Mus musculus C5ar1 C5a anaphylatoxin chemotactic receptor 1

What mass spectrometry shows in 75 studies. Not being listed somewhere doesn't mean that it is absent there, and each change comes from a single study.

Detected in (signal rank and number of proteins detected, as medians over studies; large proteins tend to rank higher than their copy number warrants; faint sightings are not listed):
  J774A.1 cells [rank 660 of 5900 (1 study)]
  Hoxb8-derived neutrophils [rank 610 of 3900 (1 study)]
  BMA3.1A7 cells [rank 820 of 5500 (1 study)]
  peritoneal macrophages [rank 970 of 6800 (1 study)]
  peritoneal exudate cells [rank 1000 of 4700 (1 study)]
  gonadal white adipocytes [rank 1300 of 7600 (1 study)]
  spinal cord macrophages [rank 1400 of 8400 (1 study)]
  blood myeloid cells [rank 1200 of 6000 (1 study)]
  bone marrow neutrophils [rank 1000 of 4000 (3 studies, 780 to 2400)]
  synovial fluid cells [rank 940 of 3100 (1 study)]
  bone marrow-derived macrophages [rank 1200 of 5100 (9 studies, middle half 900 to 1700)]
  bone marrow [rank 1600 of 7600 (2 studies, 1100 to 2100)]
  kidney abscess (Mus musculus with Staphylococcus aureus) [rank 890 of 2100 (1 study)]
  monocytic MDSCs [rank 870 of 1900 (1 study)]
  calvaria [rank 1700 of 4600 (1 study)]
  dorsal root ganglion macrophages [rank 1100 of 1900 (1 study)]
  cultured microglia [rank 2200 of 7000 (1 study)]
  preosteoclasts [rank 1900 of 5600 (1 study)]
  lung neutrophils [rank 1800 of 4000 (2 studies, 1100 to 2400)]
  saliva [rank 1500 of 2700 (1 study)]
  immortalized bone marrow-derived macrophages [rank 2000 of 4600 (2 studies, 1100 to 2900)]
  pelvis [rank 2400 of 6100 (1 study)]
  immortalized macrophages [rank 1800 of 3400 (2 studies, 670 to 3000)]
  microglia [rank 2600 of 6500 (6 studies, 870 to 4000)]
  forearm bone [rank 2600 of 6400 (1 study)]
  femur [rank 2700 of 6200 (1 study)]
  intestine [rank 3100 of 8000 (1 study)]
  blood basophils [rank 2400 of 3700 (1 study)]
  visceral adipose tissue [rank 3700 of 8700 (1 study)]
  lineage-negative bone marrow cells [rank 2600 of 4000 (1 study)]
  liver-recruited macrophages [rank 2800 of 4600 (1 study)]
  subcutaneous white adipose tissue [rank 3200 of 6100 (3 studies, 2200 to 4000)]
  colon [rank 3800 of 8200 (2 studies, 1500 to 6200)]
  colon (Mus musculus with Citrobacter rodentium) [rank 3000 of 4700 (1 study)]
  RAW264.7 cells [rank 3400 of 5700 (2 studies, 3200 to 3600)]
  gonadal adipose tissue [rank 3600 of 6400 (1 study)]
  lung [rank 3900 of 7400 (4 studies, 1900 to 5500)]
  epididymal white adipose tissue [rank 4000 of 6700 (2 studies, 3500 to 4400)]
  subcutaneous adipose tissue [rank 4600 of 8700 (1 study)]
  sciatic nerve [rank 4200 of 7000 (3 studies, 3500 to 4500)]
  IMG microglial cells [rank 4500 of 7700 (2 studies, 3900 to 5100)]
  BV-2 cells [rank 4400 of 7100 (2 studies, 3500 to 5200)]
  brown adipose tissue [rank 5200 of 7900 (1 study)]

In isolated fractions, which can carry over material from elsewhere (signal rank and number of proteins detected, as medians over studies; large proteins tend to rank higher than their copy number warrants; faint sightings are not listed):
  COPI vesicles [rank 100 of 560 (1 study)]
  bone marrow-derived macrophages, phagosomes [rank 300 of 2100 (1 study)]
  bone marrow, membranes [rank 730 of 8500 (1 study)]
  bone marrow neutrophils, neutrophil extracellular traps [rank 830 of 4600 (1 study)]
  bone marrow neutrophils, neutrophil extracellular traps (Mus musculus with SFTS virus) [rank 960 of 4200 (1 study)]
  brain microvessels, microvascular fragments [rank 1800 of 9100 (1 study)]

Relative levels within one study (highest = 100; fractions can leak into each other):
  bone marrow 100, subcutaneous white adipose tissue 29, gonadal adipose tissue 24, lung 21, down to stomach 11

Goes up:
  Compound 27 Elovl1 inhibitor (5 days) vs vehicle — cytoplasmic fraction of bone marrow cells from INR leukemic mice co-cultured with bone marrow endothelial cells — 2.8-fold (n=3)
  Compound 27 Elovl1 inhibitor (7 days) vs vehicle — membrane fraction of bone marrow cells from INR leukemic mice co-cultured with bone marrow endothelial cells — 2.7-fold (n=3)
  LPS plus dexamethasone vs LPS alone (24 h) — bone marrow-derived macrophages differentiated in vitro with M-CSF from C57BL/6J mice — 1.6-fold (n=4)
  DSS colitis vs untreated — FFPE colon tissue of mice — quantified only in DSS (n=3)
  treated vs untreated — distal colon of mice — 1.7-fold (n=8)
  day 4 neutrophils vs day 0 progenitors, control cells — neutrophils differentiated from mouse Hoxb8 cells for 4 days vs mouse Hoxb8 cell-derived progenitors, before differentiation — quantified only in d4 control (n=3)
  LPS (24 h) vs untreated, in Kdm5b knockout cells — immortalized adult-derived mouse microglial (IMG) cells — 1.7-fold (n=3)
  extracellular lipid IVa vs extracellular Kdo2-lipid A (1 ng/mL, 24 h) — immortalized bone-marrow-derived macrophages from mice — 1.9-fold (n=3)
  liver-specific Uox knockout vs control — kidney of mice with hepatocyte-specific Uox deletion and control mice — 3.9-fold (n=6)
  AML1-ETO-driven vs MLL-AF9-driven leukemia — leukemia stem cell-enriched GFP+Kit+ bone marrow cells from mice transplanted with LSK cells transduced with an oncogene — 6.8-fold (n=4)
  CDAHFD vs regular chow — liver of mice — 3.5-fold (n=6)
  cerulein-induced acute pancreatitis vs sham — pancreas of mice — 1.9-fold (n=6)
  14-week-old vs 4-week-old females — paw skin (dermis and epidermis) of C57BL/6J mice — 1.7-fold (n=4)
  IFN-γ and LPS (24 h) vs untreated — mouse RAW264.7 macrophage cell line — 4.9-fold (n=3, technical repeats)
  IL-4 (48 h) vs untreated — mouse RAW264.7 macrophage cell line — 2.3-fold (n=3, technical repeats)
  Pkp2 conditional knockout vs control — right ventricle of mice — 3.1-fold (n=5)
  imiquimod with vehicle gel vs vehicle gel only — back skin of adult mice — 2.6-fold (n=6)
  old (20 months) vs young (3 months) — ventricular septum of male C57BL/6J mice — 1.7-fold (n=5)

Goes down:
  LPS (24 h) vs untreated, wild type — bone marrow-derived macrophages from mice — 2.5-fold (n=3)
  LPS (10 ng/ml, 24 h) vs untreated — bone marrow-derived macrophages differentiated in vitro with M-CSF from C57BL/6J mice — 2.3-fold (n=4)
  Kdm5b knockout pool vs wild type — immortalized adult-derived mouse microglial (IMG) cells — 2.3-fold (n=3)
  Kdm5b knockout pool vs wild type, both untreated — immortalized adult-derived mouse microglial (IMG) cells — 1.9-fold (n=3)
  Kdm5b knockout pool vs wild type, both with 50 mM ethanol for 24 h — immortalized adult-derived mouse microglial (IMG) cells — 2-fold (n=3)
  Pam3CSK4 (100 ng/mL, 6 h) vs untreated — immortalized bone-marrow-derived macrophages from mice — 1.6-fold (n=3)
  extracellular Kdo2-lipid A (1 ng/mL, 24 h) vs untreated — immortalized bone-marrow-derived macrophages from mice — 2.3-fold (n=3)
  Pam3CSK4 priming then transfected Kdo2-lipid A vs untreated — immortalized bone-marrow-derived macrophages from mice — 1.5-fold (n=3)
  LPS (100 ng/ml, 24 h) vs untrained — macrophages differentiated in culture from mouse Hoxb8 progenitors with M-CSF — 4.7-fold (n=4)
  poly(I:C) (10 µg/ml, 24 h) vs untrained — macrophages differentiated in culture from mouse Hoxb8 progenitors with M-CSF — 6.2-fold (n=4)
  APP NL-G-F knock-in vs wild type, 12 months old — CD11b-positive microglia isolated from cerebrum of mice — 1.6-fold (n=3)
  zileuton vs vehicle gel, both with imiquimod — back skin of adult mice — 2-fold (n=6)
  cligosiban vs vehicle gel, both with imiquimod — back skin of adult mice — 1.9-fold (n=6)
  anti-IL-17RA antibody vs vehicle gel, both with imiquimod — back skin of adult mice — 1.8-fold (n=6)

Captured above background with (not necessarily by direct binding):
  HRP-coated E. coli phagosome labeling vs unlabeled E. coli control — phagosome lumen proximity-labeling pull-downs from immortalized mouse bone marrow-derived macrophages — quantified only in HRP E. coli (n=3)

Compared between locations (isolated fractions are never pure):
  abscess vs cortex, 4 days post infection — Mus musculus — quantified only in Abscess 4 dpi (n=3)
  sorted mast cells vs total peritoneal exudate cells — Mus musculus — 6.7-fold lower (n=6)

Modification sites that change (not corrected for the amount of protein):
  S333 phosphorylation (P30993): pilocarpine-induced status epilepticus vs mock treatment, both 24 h after, diazepam given to both — hippocampus of adult male C57BL/6N mice — 4.8-fold higher (n=4)
  S344 phosphorylation (P30993): pilocarpine-induced status epilepticus vs mock treatment, both 24 h after, diazepam given to both — hippocampus of adult male C57BL/6N mice — 2.7-fold higher (n=4)